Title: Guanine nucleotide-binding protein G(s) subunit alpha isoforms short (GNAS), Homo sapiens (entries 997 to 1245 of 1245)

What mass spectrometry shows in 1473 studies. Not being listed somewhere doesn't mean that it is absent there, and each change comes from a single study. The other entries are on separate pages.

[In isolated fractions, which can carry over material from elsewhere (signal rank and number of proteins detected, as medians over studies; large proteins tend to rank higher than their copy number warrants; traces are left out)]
  K562 cells, mitochondria [rank 790 of 3100 (1 study)]
  iPSC-derived cardiac fibroblast matrix, decellularized extracellular matrix [rank 1100 of 5700 (1 study)]
  retina, lysis buffer extract [rank 960 of 4400 (1 study)]
  BEAS-2B cells, cytoplasm [rank 890 of 3800 (1 study)]
  MDA-MB-231 cells, nucleus [rank 1000 of 4600 (1 study)]
  RS4;11 cells, cell surface [rank 790 of 2600 (1 study)]
  HEK293F cells, nucleus [rank 1100 of 5100 (1 study)]
  liver, microsomes [rank 1000 of 3800 (1 study)]
  Huh7 cells, nucleus [rank 1100 of 4200 (1 study)]
  kidney organoids, cellular fraction [rank 1100 of 4100 (1 study)]
  fibroblasts, nucleus [rank 1500 of 6600 (1 study)]
  fibroblasts, nucleus (Homo sapiens with Murine respirovirus) [rank 1700 of 6600 (1 study)]

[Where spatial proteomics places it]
  plasma membrane [MRC-5 cells, fibroblasts, HFFF2 cells, U2OS cells, HCC827 cells, NCI-H322 cells, liver, HEK293 cells, SGBS adipocytes, SGBS preadipocytes, iNeurons, CFBE41o- cells, A549 cells]

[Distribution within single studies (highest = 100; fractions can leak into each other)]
  biliary tract cancer cell lines 100, central nervous system cancer cell lines 79, thyroid cancer cells 73, pancreas cancer cell lines 68, down to haematopoietic and lymphoid cancer cell lines 37
  hCMEC/D3 cells plasma membrane 100, HBMEC/ciB cells plasma membrane 86, hCMEC/D3 cells crude membranes 50, HBMEC/ciB cells crude membranes 42
  fractions of HEK293 cells: plasma membrane 100, crude membranes 16, whole 3, cytosol 1
  SK-BR-3 cells 100, MCF7 cells 61, HCC1569 cells 60, HCC1954 cells 54, down to HCC1937 cells 43
  HCC1419 cells 100, MCF7 cells 95, MDA-MB-157 cells 72, HCC38 cells 59, down to T47D cells 49
  cortical neurons 100, neural progenitor cells 25, induced pluripotent stem cells 11
  foreskin fibroblasts 100, embryoid bodies 64, induced pluripotent stem cells 49
  HT-29 cells 100, RKO cells 100, induced pluripotent stem cells 53
  BEL-1 cells cell surface 100, RS4;11 cells cell surface 79, KOPN-8 cells cell surface 74, BV-173 cells cell surface 63, down to EBV B lymphoblastoid cells cell surface 30
  ME-1 cells 100, NB4 cells 90, RS4;11 cells 85, ML-2 cells 82, down to U-937 cells 26
  A375 cells 100, SK-MEL-3 cells 51, RPMI-7951 cells 47, SH-4 cells 46, down to SK-MEL-1 cells 6
  NALM-16 cells 100, MHH-CALL-4 cells 96, RCH-ACV cells 91, COG-LL-319h cells 88, down to Jurkat cells 33
  COR-L24 cells 100, SU.86.86 cells 62, KYSE-270 cells 44, TT cells 39
  foreskin fibroblasts 100, embryonic stem cells 44, 2102Ep cells 38
  Caco-2 cells membranes 100, SK-BR-3 cells membranes 78, PNT2 cells membranes 36
  fractions of trophectoderm stem cells: extracellular vesicles 100, nanovesicles 6, whole 4
  SK-N-AS cells 100, Jurkat cells 89, CAL-33 cells 52, HEK293T cells 45
  Huh7 cells 100, PH5CH hepatocytes 73, Hep3B cells 67, SNU-387 cells 54, down to SNU-182 cells 40
  MCF7 cells 100, LPS141 cells 45, BLM cells 43, NCI-H2030 cells 38, down to K562 cells 14
  AsPC-1 cells 100, HPAC cells 96, PANC-1 cells 83, SW1990 cells 81, down to Panc 10.05 cells 21
  Huh7 cells 100, PH5CH cells 73, Hep3B cells 67, PH5CH-LTm cells 56, down to SNU-182 cells 40
  NCI-H1975 cells culture medium 100, NCI-H23 cells culture medium 67, NCI-H1437 cells culture medium 50
  GIN31 cells 100, astrocytes 49, GIN8 cells 34, GIN28 cells 28
  KURAMOCHI cells 100, SK-OV-3 cells 75, CaOV3 cells 73, IGROV1 cells 72, down to A2780 cells 31
  fractions of DiFi cells: extracellular vesicles 100, heavy extracellular vesicles 14
  NOMO-1 cells 100, MOLM-16 cells 81, K562 cells 38
  BT-549 cells 100, MDA-MB-231 cells 74, MCF10A cells 9

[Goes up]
  6 Gy irradiation (48 h) vs untreated, in PBRM1 knockout cells — human 1BR3-hTERT immortalized fibroblasts — 1.4x (n=2)
  doxycycline-induced EWSR1-FLI1 knockdown vs untreated — human A673 Ewing sarcoma cells with doxycycline-inducible EWSR1-FLI1 shRNA — 2.4x (n=3)
  BT-549 triple-negative breast cancer cells vs non-tumorigenic MCF-10A cells — human BT-549 breast cancer cells vs human MCF-10A breast epithelial cells — 11x (n=9)
  day 25 vs day 0 of differentiation — human cerebral organoids derived from stem cells — 1.6x (n=4)
  day 43 vs day 0 of differentiation — human cerebral organoids derived from stem cells — 1.9x (n=4)
  day 70 vs day 0 of differentiation — human cerebral organoids derived from stem cells — 2.4x (n=4)
  day 120 vs day 0 of differentiation — human cerebral organoids derived from stem cells — 2.3x (n=4)
  differentiated cells vs stem cells — differentiated epithelial cells of human colon organoids grown in vitro vs stem cells of human colon organoids grown in vitro — 1.6x (n=3)
  1% O2 vs 20% O2 for 7 days — primary human coronary artery endothelial cells cultured for 7 days — 1.6x (n=5)
  neurons vs neural progenitor cells — cortical neurons differentiated from human induced pluripotent stem cells vs neural progenitor cells differentiated from human induced pluripotent stem cells — 3.8x (n=6)
  cortical organoids (IDMA medium) vs undifferentiated iPSCs — 10-week cortical organoids differentiated from human induced pluripotent stem cells vs human induced pluripotent stem cells (UCLiOO017-A-1 line) — 6x (n=3)
  cortical organoids (BrainPhys medium) vs undifferentiated iPSCs — 10-week cortical organoids differentiated from human induced pluripotent stem cells vs human induced pluripotent stem cells (UCLiOO017-A-1 line) — 4.7x (n=3)
  STM METTL3 inhibitor vs DMSO — cultured human cells — 1.3x (n=4)
  14 days of differentiation (PBS) vs undifferentiated — human neural stem cells differentiated in culture for 14 days vs human neural stem cells in culture — 2.4x (n=3)
  60 days of differentiation vs undifferentiated stem cells — human neocortex-derived neuroepithelial stem cell cultures — 2.1x (n=3)
  90 days of differentiation vs undifferentiated stem cells — human neocortex-derived neuroepithelial stem cell cultures — 1.5x (n=3)
  120 days of differentiation vs undifferentiated stem cells — human neocortex-derived neuroepithelial stem cell cultures — 2.1x (n=2)
  rosiglitazone vs solvent control — adipocytes differentiated in culture from stromal vascular fraction cells of human subcutaneous adipose tissue — 1.6x (n=7)
  embryoid body differentiation vs undifferentiated stem cells — embryoid bodies differentiated from human HS980 embryonic stem cells vs human HS980 embryonic stem cells — 1.3x (n=3)
  Barrett's esophagus vs normal esophagus — esophageal biopsies from humans — 1.9x (n=5)
  doxycycline-induced EWSR1-FLI1 knockdown vs untreated — human EW-22 Ewing sarcoma cells with doxycycline-inducible EWSR1-FLI1 shRNA — 1.9x (n=3)
  doxycycline-induced EWSR1-FLI1 knockdown vs untreated — human EW-7 Ewing sarcoma cells with doxycycline-inducible EWSR1-FLI1 shRNA — 2.4x (n=3)
  gefitinib-resistant HCC827/GR vs parental HCC827 — human HCC827 lung adenocarcinoma cells — 2x (n=3)
  TGFB1 (10 ng/mL, 48 h) vs untreated — human HCCLM3 hepatocellular carcinoma cells — 1.5x (n=3)
  MG132 vs untreated, in wild type — cytosolic fraction of human HEK293 cells — 2.1x (n=3)
  MG132 vs untreated, in Tim8b knockout — cytosolic fraction of human HEK293 cells — 1.9x (n=3)
  ATP5MG-tFT expression vs no fusion protein — human HEK293 Flp-In T-REx cells — 1.6x (n=4)
  MG132 vs DMSO in complete medium — human HEK293T cells — 5.1x (n=4)
  MG132 vs DMSO in cysteine-free medium — human HEK293T cells — 6.3x (n=4)
  MLN4924 vs DMSO in cysteine-free medium — human HEK293T cells — 1.6x (n=4)
  LYSET knockout vs wild type — lysosomes purified from human HEK293T cells — 2.7x (n=3)
  MG132 (from 2 h after infection) vs no MG132, in vaccinia virus infection at 12 h — human HFFF-TERT fibroblasts — 1.7x (n=3)
  LYN knockout vs wild type — secreted proteins in serum-free conditioned medium of human HS-5 bone marrow stromal cells — quantified only in LYN KO (n=3)
  day 7 vs day 0 of differentiation — human imBMEP-A immortalized bone marrow erythroid progenitor cells — 1.6x (n=8)
  Inflachromene (5 days) vs untreated — proliferative early-passage human IMR90 lung fibroblasts — 1.5x (n=3)
  serum starvation (0.01% FBS, 1 day) vs complete medium — proliferative early-passage human IMR90 lung fibroblasts — 1.6x (n=3)
  induced hepatocytes vs iPSCs, both control — induced hepatocytes differentiated from human iPSCs in culture vs human induced pluripotent stem cells — 1.6x (n=5)
  Ngn2-induced neurons (18 days) vs hiPSCs — human hiPSC-derived Ngn2-induced neurons vs human hiPSCs — 5.6x (n=2)
  day 2 vs day 0 of neuronal differentiation — H9 human embryonic stem cells differentiating into induced neurons by NGN2 induction — 1.7x (n=2)
  day 4 vs day 0 of neuronal differentiation — H9 human embryonic stem cells differentiating into induced neurons by NGN2 induction — 1.9x (n=2)
  day 6 vs day 0 of neuronal differentiation — H9 human embryonic stem cells differentiating into induced neurons by NGN2 induction — 2x (n=2)
  day 8 vs day 0 of neuronal differentiation — H9 human embryonic stem cells differentiating into induced neurons by NGN2 induction — 1.9x (n=2); this study has 2 more such comparisons
  day 7 of neuronal induction vs undifferentiated iPSCs — human iPSC-derived cells carrying doxycycline-inducible NGN2, cultured feeder-free — 3.1x (n=3)
  day 14 of neuronal induction vs undifferentiated iPSCs — human iPSC-derived cells carrying doxycycline-inducible NGN2, cultured feeder-free — 3.4x (n=3)
  day 60 vs day 5 of maturation, wild type — human iPSC-derived cardiomyocytes — 4x (n=3)
  day 17 of differentiation vs day 0 — human induced pluripotent stem cells differentiated into keratinocytes in culture — 1.6x (n=5)
  day 3 of neuronal differentiation vs undifferentiated iPSCs — human KOLF2.1J iPSCs differentiated into neurons in culture — 2.2x (n=5)
  day 7 of neuronal differentiation vs undifferentiated iPSCs — human KOLF2.1J iPSCs differentiated into neurons in culture — 3.6x (n=5)
  day 10 of neuronal differentiation vs undifferentiated iPSCs — human KOLF2.1J iPSCs differentiated into neurons in culture — 3.1x (n=5)
  day 14 of neuronal differentiation vs undifferentiated iPSCs — human KOLF2.1J iPSCs differentiated into neurons in culture — 3.6x (n=5); this study has 2 more such comparisons
  day 3 vs day 0 of doxycycline-induced NGN3 differentiation — human NGN3-inducible iPSC-derived neurons (NGN3m line) differentiated in culture — 1.9x (n=3)
  day 5 vs day 0 of doxycycline-induced NGN3 differentiation — human NGN3-inducible iPSC-derived neurons (NGN3m line) differentiated in culture — 6.3x (n=3)
  day 5 vs day 3 of doxycycline-induced NGN3 differentiation — human NGN3-inducible iPSC-derived neurons (NGN3m line) differentiated in culture — 3.2x (n=3)
  day 7 of differentiation vs day 0 iPSCs — human Ff-I01 iPSCs differentiated into hepatocyte-like cells in 2D culture — 2.4x (n=3)
  day 9 of differentiation vs day 0 iPSCs — human Ff-I01 iPSCs differentiated into hepatocyte-like cells in 2D culture — 2.2x (n=3)
  day 11 of differentiation vs day 0 iPSCs — human Ff-I01 iPSCs differentiated into hepatocyte-like cells in 2D culture — 1.9x (n=3)
  day 13 of differentiation vs day 0 iPSCs — human Ff-I01 iPSCs differentiated into hepatocyte-like cells in 2D culture — 2.5x (n=3); this study has 2 more such comparisons
  apical-out suspension culture vs Matrigel culture, both in differentiation medium for 6 days — human jejunal enteroids derived from adult stem cells — 1.6x (n=4)
  chronic BRAF-inhibitor resistant vs parental, both DMSO-treated — human K029A melanoma cells — 1.6x (n=3)
  MYLIP knockdown vs non-targeting control — lysosomes isolated by Lyso-IP from human K562 CRISPRi cells (total lysosomal extract) — 1.5x (n=3)
  severe alcohol-related hepatitis vs healthy liver — RIPA-soluble protein fraction of human liver tissue — 1.7x (n=11)
  alcohol-related cirrhosis vs healthy liver — RIPA-soluble protein fraction of human liver tissue — 1.6x (n=11)
  day 15 of differentiation vs day 0, wild type — human LUHMES cells differentiated towards neurons in culture — 3.7x (n=3)
  STARD7 shRNA knockdown vs control shRNA — human MCF7 breast cancer cells — 1.6x (n=3)
  long-term estrogen-deprived (LTED) vs parental, both serum-starved and unstimulated — human MCF7 breast cancer cells — 1.9x (n=3)
  long-term estrogen-deprived (LTED) cells in their own estrogen-free medium vs parental cells in normal medium — human MCF7 breast cancer cells — 1.9x (n=3)
  long-term estrogen deprivation vs parental regular medium — human MCF7 breast cancer cells — 1.9x (n=3)
  palbociclib (7 days) vs DMSO, in serum-containing medium — human MDA-MB-231 breast cancer cells — 1.7x (n=2)
  palbociclib (7 days) vs DMSO, serum-free medium for the last 24 h — human MDA-MB-231 breast cancer cells — 1.4x (n=3)
  palbociclib (7 days) vs DMSO — serum-free culture medium of human MDA-MB-231 breast cancer cells — 1.7x (n=3)
  MDA-MB-231 triple-negative breast cancer cells vs non-tumorigenic MCF-10A cells — human MDA-MB-231 breast cancer cells vs human MCF-10A breast epithelial cells — 7.9x (n=9)
  CPYPP (10 µM, 24 h) vs untreated — human MDA-MB-435 cells — 1.6x (n=2)
  3D neurosphere culture vs 2D monolayer culture — iPSC-derived neural stem cells from human donors — 1.5x (n=5)
  day 21 neural stem cells vs day 0 iPSCs — 3D neural stem cell spheroids derived from human SBAD2 iPSCs by neural induction vs human SBAD2 induced pluripotent stem cells — 2.3x (n=5)
  3 nM carfilzomib (16 h) vs DMSO — human OPM2 multiple myeloma cells — 1.4x (n=3)
  RMC-7977 (168 h) vs DMSO — human PANC-1 pancreatic cancer cells — 1.6x (n=3)
  5 uM brequinar (24 h) vs DMSO — human PaTu-8988T pancreatic cancer cells — 1.6x (n=3)
  day 3 vs day 0 of neuronal induction, 2D culture — human ReNcell neural stem cells differentiated into neurons — 1.5x (n=2)
  day 8 vs day 0 of neuronal induction, 2D culture — human ReNcell neural stem cells differentiated into neurons — 1.7x (n=2)
  day 18 vs day 0 of neuronal induction, 2D culture — human ReNcell neural stem cells differentiated into neurons — 1.4x (n=2)
  day 8 vs day 0 of neuronal induction, 3D culture — human ReNcell neural stem cells differentiated into neurons — 1.4x (n=2)
  day 18 vs day 0 of neuronal induction, 3D culture — human ReNcell neural stem cells differentiated into neurons — 1.4x (n=2)
  retinoic acid in 10% FBS for 6 days vs undifferentiated — human SH-SY5Y neuroblastoma cells — 2.7x (n=3)
  retinoic acid then retinoic acid plus TPA in 10% FBS for 6 days vs undifferentiated — human SH-SY5Y neuroblastoma cells — 2.9x (n=3)
  retinoic acid in 3% FBS for 6 days vs undifferentiated — human SH-SY5Y neuroblastoma cells — 2x (n=3)
  retinoic acid then retinoic acid plus TPA in 3% FBS for 6 days vs undifferentiated — human SH-SY5Y neuroblastoma cells — 2.5x (n=3)
  4 days vs 0 min of differentiation — human pluripotent stem cells differentiating into cerebral organoids — 1.3x (n=4)
  8 days vs 0 min of differentiation — human pluripotent stem cells differentiating into cerebral organoids — 1.6x (n=4)
  Sertoli cell only syndrome vs obstructive azoospermia with normal spermatogenesis — formalin-fixed paraffin-embedded testis biopsies from men with azoospermia — 2.5x (n=9)
  TNF plus cycloheximide (4 h) vs before treatment — culture supernatant of human THP-1 cells — 5.5x (n=4)
  MVA infection (12 h) vs mock-infected (12 h) — PMA-differentiated human THP-1 macrophages — 1.4x (n=2)
  2% DMSO vs N2B27 medium without DMSO — human naive pluripotent stem cells differentiated in 2D culture toward trophectoderm — 1.5x
  DON plus prostratin vs untreated — human U937 promonocytic cells — 1.3x (n=3)
  reconditioning with whole blood vs decellularized — tissue-engineered human veins — 2.8x (n=15)

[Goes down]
  dBET6-resistant vs parental — human A1847 ovarian cancer cells — 1.5x (n=4)
  auranofin vs untreated control — human A375 melanoma cells — 1.7x (n=3)
  riboflavin-deficient vs 1 µM riboflavin medium, 144 h — human A375 melanoma cells — 2.1x (n=5)
  interferon alpha (500 U/mL, 16 h) vs untreated, in eGFP-expressing cells — human A549 cells with doxycycline-induced expression of a V5-tagged protein — 2.2x (n=3)
  CHIR99021 plus IFN-gamma vs untreated — concentrated conditioned medium of human bone marrow-derived multipotent stromal cells cultured in serum-free medium — 1.5x (n=4)
  triple-negative breast tumor vs matched adjacent non-tumor tissue — surgically resected breast tissue from patients with triple-negative breast cancer — 1.7x (n=9)
  subarachnoid hemorrhage vs control — cerebrospinal fluid from human patients — 2.1x (n=4)
  colorectal cancer tumor vs adjacent normal tissue — colon tissue from colorectal cancer patients — 1.5x (n=45)
  neoplastic parenchyma vs histologically healthy acinar parenchyma — microdissected parenchymal regions of pancreas from pancreatic ductal adenocarcinoma patients — 1.6x (n=9)
  DMAC1 knockout vs wild type — human HEK293T cells — 1.6x (n=3)
  vaccinia virus infection (18 h) vs mock — human HFFF-TERT fibroblasts, cell-surface glycoprotein enrichment — 1.8x (n=2)
  MERS-CoV infection (24 h) vs mock — human Huh7 hepatoma cells — 1.3x (n=3)
  aneurysm tissue without thrombus vs control aorta — infrarenal abdominal aorta tissue from human adults — 2.1x (n=5)
  TNFα and IL-1β stimulation (14 days) vs unstimulated — small extracellular vesicles from the supernatant of human iPSC-derived astrocytes — 1.6x (n=5)
  LNCaP prostate cancer cells vs benign RWPE-1 cells, both in MEM — human LNCaP prostate cancer cells vs human RWPE-1 benign prostate epithelial cells — 2.1x (n=3)
  lung tumor vs normal tumor-adjacent tissue — lung tissue of non-small cell lung cancer patients — 1.6x (n=25)
  fibrotic uninvolved airways vs non-fibrotic control airways — airway cells laser-microdissected from human lung tissue sections — 1.7x (n=6)
  fibrotic honeycomb airways vs non-fibrotic control airways — airway cells laser-microdissected from human lung tissue sections — 1.6x (n=6)
  signet ring carcinoma cells vs non-cancerous epithelial cells — laser-microdissected cells from formalin-fixed prostate tissue of a patient with signet ring cell carcinoma — 1.7x (n=3)
  retinoic acid (7 days) vs vehicle — human SH-SY5Y neuroblastoma cells — 1.6x (n=3)
  recipients 4 weeks after transplantation vs donors before transplantation — urine of people in living kidney transplantation — 1.9x (n=23)
  recipients 1 year after transplantation vs donors before transplantation — urine of people in living kidney transplantation — 2.1x (n=4)
  fibroid vs myometrium — uterine fibroid tissue from women undergoing surgery vs uterine myometrium tissue from women undergoing surgery for uterine fibroids — 1.4x (n=39)

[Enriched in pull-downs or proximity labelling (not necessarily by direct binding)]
  FLAG-SPSB1 pull-down vs empty vector pull-down — anti-FLAG pull-downs from human 293FT cells — quantified only in SPSB1 bait (n=4)
  NCAP-GFP-His pull-down vs GFP-His alone, both untreated — anti-His pull-downs from human A549 lung carcinoma cells transfected with GFP-His-tagged constructs — 2.2x (n=3)
  extracellular vesicles vs conditioned medium — extracellular vesicles from primary human adipose-derived stem/stromal cells cultured in serum-free medium vs conditioned medium of primary human adipose-derived stem/stromal cells cultured in serum-free medium — quantified only in ASC vesicles (n=3)
  CLN3-HA pull-down under starvation vs control pull-down — anti-HA immunoprecipitates from human ARPE19 cells with doxycycline-inducible CLN3-HA — 2.4x (n=3)
  PHB2-BirA*-Flag pull-down vs BirA*-Flag alone — streptavidin pull-downs from human cultured cells expressing BirA*-Flag fusions — 3.1x (n=3)
  extracellular vesicles vs conditioned medium — extracellular vesicles from primary human dermal fibroblasts cultured in serum-free medium vs conditioned medium of primary human dermal fibroblasts cultured in serum-free medium — quantified only in DF vesicles (n=3)
  IQGAP3 promoter region 2 DNA pull-down vs control pull-down — biotinylated DNA pull-downs from nuclear extracts of human glioblastoma stem cells — 5.7x (n=2)
  wild-type Sec61b pull-down vs control pull-down — Sec61b pull-downs from human HEK293 cells — quantified only in Sec61b WT (n=2)
  FLAG-TOM20 pull-down vs control pull-down — anti-FLAG pull-downs of mitochondria from human HEK293 Flp-In T-REx cells — 2x (n=4)
  MAGOH-Δ37 pull-down vs anti-FLAG control — anti-FLAG pull-downs from human HEK-293 cells — 2x (n=3)
  PKA C alpha W197R pull-down vs negative control — anti-FLAG pull-downs from human HEK293 cells — quantified only in PKA Ca W197R (n=2)
  active ARL5A (Q70L) bait vs BioID2 alone — NeutrAvidin pull-downs of biotinylated proteins from human HEK293T cells expressing mitochondria-targeted BioID2 fusions — 2.8x (n=3)
  inactive ARL5A (T30N) bait vs BioID2 alone — NeutrAvidin pull-downs of biotinylated proteins from human HEK293T cells expressing mitochondria-targeted BioID2 fusions — 3.4x (n=3)
  active ARL5B (Q70L) bait vs BioID2 alone — NeutrAvidin pull-downs of biotinylated proteins from human HEK293T cells expressing mitochondria-targeted BioID2 fusions — 2.3x (n=3)
  BioID-Myc-EYA4 pull-down vs BioID-Myc alone — streptavidin pull-downs of biotinylated proteins from human HEK293T cells expressing BioID-Myc constructs — 2.6x (n=4)
  with hydroxylamine vs without hydroxylamine — acyl-biotin exchange pull-downs from human HEK293T cells — 18x (n=2)
  alk-16 labelling vs DMSO, both hydroxylamine eluted — click chemistry streptavidin pull-downs (hydroxylamine eluted) from human HEK293T cells — 12x (n=3)
  Af1521 beads vs empty beads, with macrodomain 1 mutant PARP14 expressed — Af1521 macrodomain pull-downs from human HEK293T cells expressing YFP-PARP14 vs empty control-bead pull-downs from human HEK293T cells expressing YFP-PARP14 — quantified only in MD1 Af1521 (n=5, technical repeats)
  wild-type FLAG-TMEM106B pull-down vs negative control — anti-FLAG pull-downs from human HEK293T cells transiently transfected with 3xFLAG-TMEM106B — 2.4x (n=3)
  FLAG-TMEM106B K3A/K14A pull-down vs negative control — anti-FLAG pull-downs from human HEK293T cells transiently transfected with 3xFLAG-TMEM106B — 2.6x (n=3)
  FLAG-TMEM106B C61S/C64S pull-down vs negative control — anti-FLAG pull-downs from human HEK293T cells transiently transfected with 3xFLAG-TMEM106B — 2.3x (n=3)
  AIFM1-HA pull-down vs mock — anti-HA pull-downs from human HEK293T AIFM1 knockout cells — quantified only in AIFM1-HA (n=4)
  TOMM22-FLAG pull-down vs empty vector control — anti-FLAG pull-downs from mitochondria of human HEK293T cells — quantified only in TOMM22-FLAG (n=3)
  TOMM22-FLAG pull-down vs empty vector pull-down — anti-FLAG pull-downs from mitochondria of human HEK293T cells — 4.4x (n=4)
  TOMM22-FLAG pull-down vs empty vector pull-down, both after tBu-PhoX crosslinking — anti-FLAG pull-downs from mitochondria of human HEK293T cells — 5.6x (n=5)
  MCP-BEL1-VP16x2 pull-down vs unfused MCP pull-down — anti-FLAG pull-downs from human HEK293T cells expressing dCas9 and a CXCR4-targeting gRNA — quantified only in BEL1-VP16x2 (n=4)
  MCP-VIRF2-ICP4-11-MLLx3 pull-down vs unfused MCP pull-down — anti-FLAG pull-downs from human HEK293T cells expressing dCas9 and a CXCR4-targeting gRNA — quantified only in VIRF2-ICP4-MLLx3 (n=4)
  BBS6-GFP pull-down vs GFP alone — anti-GFP pull-downs from human HEK293T cells transfected with GFP constructs — 3.1x (n=4)
  HBc-HA pull-down vs empty vector control pull-down — anti-HA pull-downs from human HepG2-NTCP cells transfected with empty vector or HA-tagged hepatitis B virus core protein — 3.3x (n=3)
  mouse anti-ITM2B pull-down vs mouse IgG control — anti-ITM2B immunoprecipitates from post-mortem human retina — 9.2x (n=3, technical repeats)
  probe PP-2 vs parent compound without probe — biotin-neutravidin enrichments of photo-crosslinked, clicked proteins from human SJSA-1 osteosarcoma cells — 2.1x (n=4)

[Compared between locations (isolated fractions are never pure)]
  embryonal carcinoma cells vs foreskin fibroblasts — Homo sapiens — 2.5x lower (n=3)
  primary adipocytes vs stromal vascular fraction — Homo sapiens — 1.8x higher (n=7)
  anion exchange late peak vs early peak — guanidine-HCl extracts of thoracic aortic aneurysm tissue from patients — 2.4x lower (n=3)
  P1 subpopulation vs unfractionated bulk sEVs — Homo sapiens cardiac progenitor cells extracellular vesicles — 2.9x higher (n=4)
  P1 vs P2 subpopulation — small extracellular vesicles from human cardiac progenitor cell cultures, SEC-separated — 5.2x higher (n=4)
  isolated cerebral vessels vs bulk cortical tissue — cortical brain tissue of healthy adult humans — 1.7x higher (n=4)
  nucleus vs cytoplasm in mock-infected cells — Homo sapiens cultured cells — 24x higher (n=4)
  cultured fibroblasts vs cultured keratinocytes — Homo sapiens — 2.2x higher (n=5)
  exomeres vs extracellular vesicle pellet, 2D culture — conditioned medium of human DiFi colorectal cancer cells — quantified only in EV pellet 2D (n=3)
  supermeres vs extracellular vesicle pellet, 2D culture — conditioned medium of human DiFi colorectal cancer cells — quantified only in EV pellet 2D (n=3)
  exomeres vs extracellular vesicle pellet, 3D culture — conditioned medium of human DiFi colorectal cancer cells — quantified only in EV pellet 3D (n=3)
  supermeres vs extracellular vesicle pellet, 3D culture — conditioned medium of human DiFi colorectal cancer cells — quantified only in EV pellet 3D (n=3)
  non-vesicular fraction vs small EVs — conditioned medium of human DiFi colorectal cancer cells grown in a 3D hollow-fiber bioreactor — quantified only in Small EVs (n=4)
  embryonic stem cells vs foreskin fibroblasts — Homo sapiens — 2.2x lower (n=3)
  fibroblasts vs embryonic stem cells — Homo sapiens — 2.4x higher (n=3)
  fibroblasts vs iPSCs — Homo sapiens — 2.1x higher (n=3)
  foreskin fibroblasts vs H9 embryonic stem cells — Homo sapiens — 1.4x higher (n=3)
  foreskin fibroblasts vs HS980 embryonic stem cells — Homo sapiens — 1.7x higher (n=3)
  nuclear vs cytoplasmic fraction, mock-infected — Homo sapiens foreskin fibroblasts — 18x higher (n=3)
  plasma membrane vs crude membrane in HBMEC/ciB cells — Homo sapiens HBMEC/ciB cells — 2x higher (n=3)
  plasma membrane vs crude membrane in hCMEC/D3 cells — Homo sapiens hCMEC/D3 cells — 1.9x higher (n=3)
  plasma membrane vs whole cell lysate — Homo sapiens HEK293 cells — 19x higher (n=3)
  nuclear fraction vs cytoplasmic fraction — Homo sapiens HEK293F cells — 2.5x higher (n=4)
  microsomes vs cell lysate — human HEK293T cells expressing cleavable epitope-tagged REEP5 — 1.7x higher (n=3)
  microsomes vs cell lysate — human HEK293T cells expressing cleavable epitope-tagged SEC61b — 1.4x higher (n=3)
  hepatic stellate cells vs hepatocytes — Homo sapiens — 5.2x higher (n=3)
  HepG2 cells vs PH5CH hepatocytes — Homo sapiens — 1.6x lower (n=3)
  HT-29 cells vs iPSCs — Homo sapiens — 1.8x higher (n=3)
  Huh-7 Lunet hepatoma cells vs HEK293 cells — Homo sapiens — 1.6x higher (n=4)
  hiPS cells vs HEK293 cells, both carrying inducible KRAB-dCas9 — Homo sapiens — 1.7x lower (n=3)
  30,000 g pellet vs 10,000 g pellet — extracellular vesicles from conditioned medium of human Jurkat cells — 1.8x higher (n=3)
  100,000 g pellet vs 10,000 g pellet — extracellular vesicles from conditioned medium of human Jurkat cells — 2.5x higher (n=3)
  KURAMOCHI vs OVSAHO cells — Homo sapiens — 3x higher (n=6)
  KURAMOCHI vs NIHOVCAR3 cells — Homo sapiens — 1.6x higher (n=6)
  liver sinusoidal endothelial cells vs hepatocytes — Homo sapiens — 2.9x higher (n=3)
  low-density vs normal-density neutrophils, both from G-CSF-treated donors — Homo sapiens — 3x lower (n=6)
  low-density vs normal-density neutrophils, both after surgery — Homo sapiens — 3.8x lower (n=4)
  MCF-7 vs HEK293 cells — Homo sapiens — 2.3x higher (n=3)
  MDA-MB-231 exosomes vs MCF7 exosomes — Homo sapiens extracellular vesicles — 3.2x lower (n=4)
  MDA-MB-453 exosomes vs MCF7 exosomes — Homo sapiens extracellular vesicles — 2.3x lower (n=4)
  extracellular vesicle fraction vs soluble factor fraction — serum-free conditioned medium of human MRC5 lung fibroblasts — 30x higher (n=5)
  PC3 vs 22RV1 cells, both vehicle controls in full medium — Homo sapiens — 3.3x higher (n=2)
  RKO cells vs iPSCs — Homo sapiens — 1.9x higher (n=3)
  RS4;11 B-ALL cells vs EBV B lymphoblastoid cells — Homo sapiens cell surface — 2.4x higher (n=3)
  small extracellular vesicles vs cell lysate — human SW480 colorectal cancer cells — 77x higher (n=3)
  large extracellular vesicles vs cell lysate — human SW480 colorectal cancer cells — 68x higher (n=3)
  small membrane-bound remnants vs cell lysate — human SW480 colorectal cancer cells — 23x higher (n=3)
  small extracellular vesicles vs cell lysate — human SW620 colorectal cancer cells — 110x higher (n=3)
  large extracellular vesicles vs cell lysate — human SW620 colorectal cancer cells — 120x higher (n=3)
  small membrane-bound remnants vs cell lysate — human SW620 colorectal cancer cells — 48x higher (n=3)
  extracellular vesicles vs whole cell lysate — Homo sapiens trophectoderm stem cells — 25x higher (n=6)
  white matter vs cortex in control brain — laser-microdissected formalin-fixed post-mortem human brain tissue — 1.8x higher (n=3)

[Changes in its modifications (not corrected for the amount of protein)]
  K338 ubiquitination (diGly remnant on lysine) (P63092): CCNF knockout vs wild type — human SH-SY5Y cells — 1.5x higher (n=4)
  S271 phosphorylation (A0A590UJ46): copanlisib (24 h) vs vehicle control (24 h) — human pancreatic ductal adenocarcinoma cells — 2x lower (n=3)
  S271 phosphorylation (A0A590UJ46): copanlisib plus subasumstat (24 h) vs vehicle control (24 h) — human pancreatic ductal adenocarcinoma cells — 1.9x lower (n=3)
  S352 phosphorylation (P63092): 4 days vs 0 min of differentiation — human pluripotent stem cells differentiating into cerebral organoids — 1.5x higher (n=4)
  S352 phosphorylation (P63092): 8 days vs 0 min of differentiation — human pluripotent stem cells differentiating into cerebral organoids — 2.7x higher (n=4)
  S42 phosphorylation (H0Y7Z6): cisplatin for 24 h vs untreated, V5-CT45 cells — human OVCAR5 ovarian cancer cells — 12x higher (n=4)
  S98 phosphorylation (H0Y7Z6): 1 day vs 0 min of differentiation — human pluripotent stem cells differentiating into cerebral organoids — 1.6x lower (n=4)
  S98 phosphorylation (H0Y7Z6): 4 days vs 0 min of differentiation — human pluripotent stem cells differentiating into cerebral organoids — 6.5x lower (n=4)
  S98 phosphorylation (H0Y7Z6): 8 days vs 0 min of differentiation — human pluripotent stem cells differentiating into cerebral organoids — 6.7x lower (n=4)